Rbp2 – Retinol-binding protein 2, Rattus norvegicus [P06768]

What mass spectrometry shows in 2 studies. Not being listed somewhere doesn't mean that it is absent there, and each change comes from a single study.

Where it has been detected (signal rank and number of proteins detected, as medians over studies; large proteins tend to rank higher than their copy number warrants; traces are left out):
NR8383 cells | rank 1200 of 6000 (1 study)

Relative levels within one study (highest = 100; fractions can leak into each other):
angiotumoroids 100, microvascular fragment spheroids 15

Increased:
angiotumoroid (tumor cells plus microvascular fragments) vs tumor cell spheroid, in angiotumoroids of primary rat breast tumor cells co-cultured with adipose-derived microvascular fragments in low-attachment culture vs spheroids of primary rat breast tumor cells grown in low-attachment culture: quantified only in Angiotumoroid (n=4)
angiotumoroid (tumor cells plus microvascular fragments) vs microvascular fragment spheroid, in angiotumoroids of primary rat breast tumor cells co-cultured with adipose-derived microvascular fragments in low-attachment culture vs spheroids of rat adipose-derived microvascular fragments grown in low-attachment culture: 6.4× (n=4)